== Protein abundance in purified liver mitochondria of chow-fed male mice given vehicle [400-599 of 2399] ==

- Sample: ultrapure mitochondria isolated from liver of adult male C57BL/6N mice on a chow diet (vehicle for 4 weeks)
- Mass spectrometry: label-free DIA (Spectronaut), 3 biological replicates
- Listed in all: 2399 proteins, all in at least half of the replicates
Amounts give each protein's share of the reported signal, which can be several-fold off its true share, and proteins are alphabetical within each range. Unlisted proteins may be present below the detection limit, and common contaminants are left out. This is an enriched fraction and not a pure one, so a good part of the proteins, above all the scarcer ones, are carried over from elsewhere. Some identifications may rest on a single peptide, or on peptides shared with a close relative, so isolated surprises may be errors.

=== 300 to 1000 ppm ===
gene_name	protein_id	name	usual_location
Abhd11	Q8K4F5	sn-1-specific diacylglycerol lipase ABHD11	mitochondrion
Abhd14b	E9QN99	Protein ABHD14B	
Acnat1	A2AKK5	Acyl-coenzyme A amino acid N-acyltransferase 1	peroxisome
Acot12	Q9DBK0	Acetyl-coenzyme A thioesterase	cytoplasm and cytosol
Acot3	Q9QYR7	Acyl-coenzyme A thioesterase 3	peroxisome
Adh1	P00329	Alcohol dehydrogenase 1	cytoplasm
Adhfe1	Q8R0N6	Hydroxyacid-oxoacid transhydrogenase, mitochondrial	mitochondrion
Akr7a2	Q8CG76	Aflatoxin B1 aldehyde reductase member 2	mitochondrion and Golgi
Amt	Q8CFA2	Aminomethyltransferase, mitochondrial	mitochondrion
Anp32b	Q9EST5	Acidic leucine-rich nuclear phosphoprotein 32 family member B	nucleus
Apoo	Q9DCZ4	MICOS complex subunit Mic26	mitochondrion and endoplasmic reticulum
Apool	Q78IK4	MICOS complex subunit Mic27	mitochondrion
Atad1	Q9D5T0	Outer mitochondrial transmembrane helix translocase	mitochondrion and peroxisome
Atp1a1	Q8VDN2	Sodium/potassium-transporting ATPase subunit alpha-1	cell membrane and basolateral cell membrane
Atp5a1	D3Z6F5	ATP synthase subunit alpha	
Auh	Q9JLZ3	Methylglutaconyl-CoA hydratase, mitochondrial	mitochondrion
Calm1/Calm2/Calm3	P0DP26	Calmodulin-1	cytoplasm and cytoskeleton
Clpp	O88696	ATP-dependent Clp protease proteolytic subunit, mitochondrial	mitochondrion
Clpx	Q9JHS4	ATP-dependent clpX-like chaperone, mitochondrial	mitochondrion
Ctsb	P10605	Cathepsin B	lysosome and melanosome
Ctsd	P18242	Cathepsin D	lysosome and melanosome
Ctsz	Q9WUU7	Cathepsin Z	lysosome
Cyb5b	Q9CQX2	Cytochrome b5 type B	mitochondrion
Cyp2a12	P56593	Cytochrome P450 2A12	endoplasmic reticulum and microsome membrane
Cyp2c23	E9Q5K4	Cytochrome P450 2C44	endoplasmic reticulum and microsome membrane
Cyp2c40	P56657	Cytochrome P450 2C40	endoplasmic reticulum and microsome membrane
Cyp2c50	Q91X77	Cytochrome P450 2C50	endoplasmic reticulum and microsome membrane
Cyp2c54	Q6XVG2	Cytochrome P450 2C54	endoplasmic reticulum and microsome membrane
Cyp2j5	O54749	Cytochrome P450 2J5	endoplasmic reticulum and microsome membrane
Cyp4v2	Q9DBW0	Cytochrome P450 4V2	endoplasmic reticulum
Dhrs1	Q99L04	Dehydrogenase/reductase SDR family member 1	endoplasmic reticulum
Ebp	P70245	3-beta-hydroxysteroid-Delta(8),Delta(7)-isomerase	endoplasmic reticulum and nucleus
Echdc2	Q3TLP5	Enoyl-CoA hydratase domain-containing protein 2, mitochondrial	mitochondrion
Fahd1	Q8R0F8	Oxaloacetate tautomerase FAHD1, mitochondrial	mitochondrion and cytoplasm
Fech	P22315	Ferrochelatase, mitochondrial	mitochondrion
Fga	E9PV24	Fibrinogen alpha chain	secreted
Fkbp2	P45878	Peptidyl-prolyl cis-trans isomerase FKBP2	endoplasmic reticulum
Fxn	O35943	Frataxin, mitochondrial	mitochondrion and cytoplasm
Gal3st4	E9Q7N6	Galactose-3-O-sulfotransferase 4	
Ganab	Q8BHN3	Neutral alpha-glucosidase AB	endoplasmic reticulum and Golgi
Gc	P21614	Vitamin D-binding protein	secreted
Gcsh	Q91WK5	Glycine cleavage system H protein, mitochondrial	mitochondrion
Gfer	P56213	FAD-linked sulfhydryl oxidase ALR	mitochondrion
Glrx5	Q80Y14	Glutaredoxin-related protein 5, mitochondrial	mitochondrion
Gls2	Q571F8	Glutaminase liver isoform, mitochondrial	mitochondrion
Grhpr	Q91Z53	Glyoxylate reductase/hydroxypyruvate reductase	
Gsta3	P30115	Glutathione S-transferase A3	cytoplasm
Gstm1	P10649	Glutathione S-transferase Mu 1	cytoplasm
Gstz1	Q9WVL0	Maleylacetoacetate isomerase	cytoplasm
Hebp1	A0A140T8J4	Heme-binding protein 1	
L2hgdh	Q91YP0	L-2-hydroxyglutarate dehydrogenase, mitochondrial	mitochondrion
Ldha	P06151	L-lactate dehydrogenase A chain	cytoplasm
Lgals9	O08573	Galectin-9	cytoplasm and nucleus
Lman1	Q9D0F3	Protein ERGIC-53	endoplasmic reticulum and Golgi
Manf	Q9CXI5	Mesencephalic astrocyte-derived neurotrophic factor	secreted and endoplasmic reticulum
Mavs	Q8VCF0	Mitochondrial antiviral-signaling protein	mitochondrion and peroxisome
Mecr	Q9DCS3	Enoyl-[acyl-carrier-protein] reductase, mitochondrial	mitochondrion
Mix23	Q8R3Q6	Protein MIX23	
Mocs1	Q5RKZ7	Molybdenum cofactor biosynthesis protein 1	
Mogs	Q80UM7	Mannosyl-oligosaccharide glucosidase	endoplasmic reticulum
Mpc1	P63030	Mitochondrial pyruvate carrier 1	mitochondrion
Mrpl12	Q9DB15	Large ribosomal subunit protein bL12m	mitochondrion
mt-Nd3	P03899	NADH-ubiquinone oxidoreductase chain 3	mitochondrion
Mtx1	F7C846	Metaxin-1	
Mtx2	O88441	Metaxin-2	mitochondrion
Mug2	P28666	Murinoglobulin-2	secreted
Mup3	Q3KQQ2	Major urinary protein 25	
Nat8f2	Q8CHQ9	N-acetyltransferase family 8 member 2	membrane
Ndufa12	Q7TMF3	NADH dehydrogenase [ubiquinone] 1 alpha subcomplex subunit 12	mitochondrion
Ndufa9	Q9DC69	NADH dehydrogenase [ubiquinone] 1 alpha subcomplex subunit 9, mitochondrial	mitochondrion
Ndufs3	Q9DCT2	NADH dehydrogenase [ubiquinone] iron-sulfur protein 3, mitochondrial	mitochondrion
Ndufv3	Q8BK30	NADH dehydrogenase [ubiquinone] flavoprotein 3, mitochondrial	mitochondrion
Nherf1	P70441	Na(+)/H(+) exchange regulatory cofactor NHE-RF1	cytoplasm and apical cell membrane
Nit2	Q9JHW2	Omega-amidase NIT2	cytoplasm
Nme1	P15532	Nucleoside diphosphate kinase A	cytoplasm and nucleus
Nudt12	Q9DCN1	NAD-capped RNA hydrolase NUDT12	cytoplasm and peroxisome
Nudt19	P11930	Acyl-coenzyme A diphosphatase NUDT19	peroxisome
Pdha2	P35487	Pyruvate dehydrogenase E1 component subunit alpha, testis-specific form, mitochondrial	mitochondrion
Pmpca	Q9DC61	Mitochondrial-processing peptidase subunit alpha	mitochondrion
Pmpcb	Q9CXT8	Mitochondrial-processing peptidase subunit beta	mitochondrion
Prodh2	Q8VCZ9	Hydroxyproline dehydrogenase	
Qdpr	Q8BVI4	Dihydropteridine reductase	
Rdh16	O54909	Retinol dehydrogenase 16	endoplasmic reticulum and microsome membrane
Reep6	Q9JM62	Receptor expression-enhancing protein 6	endoplasmic reticulum and cytoplasmic vesicle
Rmdn2	Q8BSE0	Regulator of microtubule dynamics protein 2	membrane and cytoplasm
Rpl13a	P19253	Large ribosomal subunit protein uL13	cytoplasm
Rpl15	Q9CZM2	Large ribosomal subunit protein eL15	cytoplasm
Rpl17	Q9CPR4	Large ribosomal subunit protein uL22	cytoplasm
Rpl22	P67984	Large ribosomal subunit protein eL22	cytoplasm
Rpl28	P41105	Large ribosomal subunit protein eL28	cytoplasm
Rpl3	P27659	Large ribosomal subunit protein uL3	nucleus and nucleolus
Rpl31	P62900	Large ribosomal subunit protein eL31	cytoplasm
Rpl35	Q6ZWV7	Large ribosomal subunit protein uL29	cytoplasm
Rpl35a	O55142	Large ribosomal subunit protein eL33	cytoplasm
Rpl4	Q9D8E6	Large ribosomal subunit protein uL4	cytoplasm
Rpl9	P51410	Large ribosomal subunit protein uL6	cytoplasm
Samm50	Q8BGH2	Sorting and assembly machinery component 50 homolog	mitochondrion and cytoplasm
Slc35a3	E9Q3V2	UDP-N-acetylglucosamine transporter	
Ssr4	Q62186	Translocon-associated protein subunit delta	endoplasmic reticulum
Stoml2	Q99JB2	Stomatin-like protein 2, mitochondrial	cell membrane and mitochondrion
Synj2bp	Q9D6K5	Synaptojanin-2-binding protein	mitochondrion and cytoplasm
Timm44	O35857	Mitochondrial import inner membrane translocase subunit TIM44	mitochondrion
Timm50	Q9D880	Mitochondrial import inner membrane translocase subunit TIM50	mitochondrion
Timm8b	P62077	Mitochondrial import inner membrane translocase subunit Tim8 B	mitochondrion
Timm9	Q9WV98	Mitochondrial import inner membrane translocase subunit Tim9	mitochondrion
Tmem135	Q9CYV5	Transmembrane protein 135	mitochondrion and peroxisome
Tmem256	Q5F285	Transmembrane protein 256	membrane
Tomm70	Q9CZW5	Mitochondrial import receptor subunit TOM70	mitochondrion
Ttr	P07309	Transthyretin	secreted
Txn	P10639	Thioredoxin	nucleus and cytoplasm
Txn2	P97493	Thioredoxin, mitochondrial	mitochondrion
Ubb/Ubc/Rps27a/…	P0CG49	Polyubiquitin-B	cytoplasm and nucleus
Ugt1a6b	K9J7B2	UDP-glucuronosyltransferase	
Vdac3	Q60931	Non-selective voltage-gated ion channel VDAC3	mitochondrion and membrane

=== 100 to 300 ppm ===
gene	accession	name	usual_location
Acad10	Q8K370	Acyl-CoA dehydrogenase family member 10	
Acot8	P58137	Acyl-coenzyme A thioesterase 8	peroxisome
Acp6	Q8BP40	Lysophosphatidic acid phosphatase type 6	mitochondrion
Acsm3	Q3UNX5	Acyl-coenzyme A synthetase ACSM3, mitochondrial	mitochondrion
Atp2a2	O55143	Sarcoplasmic/endoplasmic reticulum calcium ATPase 2	endoplasmic reticulum and sarcoplasmic reticulum membrane
B2m	P01887	Beta-2-microglobulin	secreted
Ca3	P16015	Carbonic anhydrase 3	cytoplasm
Ces2e	Q8BK48	Pyrethroid hydrolase Ces2e	microsome
Ces2g	E9PV38	Carboxylic ester hydrolase	
Cnpy2	Q9QXT0	Protein canopy homolog 2	endoplasmic reticulum
Coa3	Q9D2R6	Cytochrome c oxidase assembly factor 3 homolog, mitochondrial	mitochondrion
Coasy	Q9DBL7	Bifunctional coenzyme A synthase	cytoplasm and mitochondrion
Crat	P47934	Carnitine O-acetyltransferase	endoplasmic reticulum and peroxisome
Ctsf	Q9R013	Cathepsin F	lysosome
Cyp2c67	Q569X9	Cytochrome P450, family 2, subfamily c, polypeptide 67	
Cyp2d26	A0A0R4IZY2	Cytochrome P450 2D26	
Cyp3a13	Q64464	Cytochrome P450 3A13	endoplasmic reticulum and microsome membrane
Cyp7b1	Q60991	Cytochrome P450 7B1	endoplasmic reticulum and microsome membrane
Dnajc11	Q5U458	DnaJ homolog subfamily C member 11	mitochondrion
Endog	O08600	Endonuclease G, mitochondrial	mitochondrion
Erp44	Q9D1Q6	Endoplasmic reticulum resident protein 44	endoplasmic reticulum
Fahd2a	Q3TC72	Oxaloacetate tautomerase Fahd2a, mitochondrial	mitochondrion
Fdxr	Q61578	NADPH:adrenodoxin oxidoreductase, mitochondrial	mitochondrion
Fgg	Q8VCM7	Fibrinogen gamma chain	secreted
Fkbp8	O35465	Peptidyl-prolyl cis-trans isomerase FKBP8	mitochondrion
Fmo1	P50285	Flavin-containing monooxygenase 1	endoplasmic reticulum
Gcat	O88986	2-amino-3-ketobutyrate coenzyme A ligase, mitochondrial	mitochondrion and nucleus
Gfm1	Q8K0D5	Elongation factor G, mitochondrial	mitochondrion
Gstp1	P19157	Glutathione S-transferase P 1	cytoplasm and mitochondrion
H6pd	Q8CFX1	GDH/6PGL endoplasmic bifunctional protein	endoplasmic reticulum
Hba-a1	Q91VB8	Alpha globin 1	
Hsd17b12	O70503	Very-long-chain 3-oxoacyl-CoA reductase	endoplasmic reticulum
Hsd17b13	Q8VCR2	17-beta-hydroxysteroid dehydrogenase 13	lipid droplet and endoplasmic reticulum
Hsd17b2	P51658	Estradiol 17-beta-dehydrogenase 2	endoplasmic reticulum
Hspa1l	P16627	Heat shock 70 kDa protein 1-like	
Idh3b	Q91VA7	Isocitrate dehydrogenase	
Idh3g	P70404	Isocitrate dehydrogenase [NAD] subunit gamma 1, mitochondrial	mitochondrion
Iscu	Q9D7P6	Iron-sulfur cluster assembly enzyme ISCU	mitochondrion
Kgd4	Q9CQX8	Alpha-ketoglutarate dehydrogenase component 4	mitochondrion
Lman2	Q9DBH5	Vesicular integral-membrane protein VIP36	Golgi
Lypla1	P97823	Acyl-protein thioesterase 1	cytoplasm and cell membrane
Macrod1	Q922B1	ADP-ribose glycohydrolase MACROD1	nucleus
Mettl7a1	Q8C6B0	Methyltransferase-like 7A1	
Mlec	Q6ZQI3	Malectin	endoplasmic reticulum
Mrps34	Q9JIK9	Small ribosomal subunit protein mS34	mitochondrion
Mrrf	Q9D6S7	Ribosome-recycling factor, mitochondrial	mitochondrion
Myh9	Q8VDD5	Myosin-9	cytoplasm and cytoskeleton
Myl6	Q60605	Myosin light polypeptide 6	
Ndufb1	P0DN34	NADH dehydrogenase [ubiquinone] 1 beta subcomplex subunit 1	mitochondrion
Ndufb4	Q9CQC7	NADH dehydrogenase [ubiquinone] 1 beta subcomplex subunit 4	mitochondrion
Nfs1	Q9Z1J3	Cysteine desulfurase	mitochondrion
Nipsnap3b	Q9CQE1	Protein NipSnap homolog 3B	cytoplasm and cytosol
Nomo1	Q6GQT9	BOS complex subunit NOMO1	endoplasmic reticulum
Opa1	P58281	Dynamin-like GTPase OPA1, mitochondrial	mitochondrion
Pcbd2	A0A0R4J1R7	4a-hydroxytetrahydrobiopterin dehydratase	
Pex11a	Q9Z211	Peroxisomal membrane protein 11A	peroxisome
Pex11g	Q6P6M5	Peroxisomal membrane protein 11C	peroxisome
Poldip2	Q91VA6	Polymerase delta-interacting protein 2	mitochondrion and nucleus
Prdx4	O08807	Peroxiredoxin-4	cytoplasm and endoplasmic reticulum
Pth2	Q91W27	Tuberoinfundibular peptide of 39 residues	secreted
Ptrh2	Q8R2Y8	Peptidyl-tRNA hydrolase 2, mitochondrial	mitochondrion
Pzp	Q61838	Pregnancy zone protein	secreted
Rab7a	P51150	Ras-related protein Rab-7a	cytoplasmic vesicle and phagosome membrane
Rmdn1	Q9DCV4	Regulator of microtubule dynamics protein 1	cytoplasm and cytoskeleton
Rpl24	Q8BP67	Large ribosomal subunit protein eL24	cytoplasm
Rpl29	P47915	Large ribosomal subunit protein eL29	cytoplasm
Rpl36	P47964	Large ribosomal subunit protein eL36	cytoplasm and cytosol
Rpl38	Q9JJI8	Large ribosomal subunit protein eL38	cytoplasm
Scarb2	O35114	Lysosome membrane protein 2	lysosome
Sec63	Q8VHE0	Translocation protein SEC63 homolog	endoplasmic reticulum
Serpina1a/Serpina1c	P07758	Alpha-1-antitrypsin 1-1	secreted
Serpina1d	Q00897	Alpha-1-antitrypsin 1-4	secreted
Serpinc1	P32261	Antithrombin-III	secreted and extracellular space
Slc25a21	Q8BZ09	Mitochondrial 2-oxodicarboxylate carrier	mitochondrion
Slc25a42	Q8R0Y8	Mitochondrial coenzyme A transporter SLC25A42	mitochondrion
Snd1	Q78PY7	Staphylococcal nuclease domain-containing protein 1	cytoplasm and nucleus
Taco1	Q8K0Z7	Translational activator of cytochrome c oxidase 1	mitochondrion
Them4	Q3UUI3	Acyl-coenzyme A thioesterase THEM4	cell membrane and cell projection
Timm10	P62073	Mitochondrial import inner membrane translocase subunit Tim10	mitochondrion
Tmco1	Q921L3	Calcium load-activated calcium channel	endoplasmic reticulum and Golgi
Tmem14c	Q9CQN6	Transmembrane protein 14C	mitochondrion
Tomm22	Q9CPQ3	Mitochondrial import receptor subunit TOM22 homolog	mitochondrion
Txndc5	Q91W90	Thioredoxin domain-containing protein 5	endoplasmic reticulum
Txnrd2	Q9JLT4	Thioredoxin reductase 2, mitochondrial	mitochondrion
Ugt1a9	Q62452	UDP-glucuronosyltransferase 1A9	endoplasmic reticulum
Vamp4	O70480	Vesicle-associated membrane protein 4	Golgi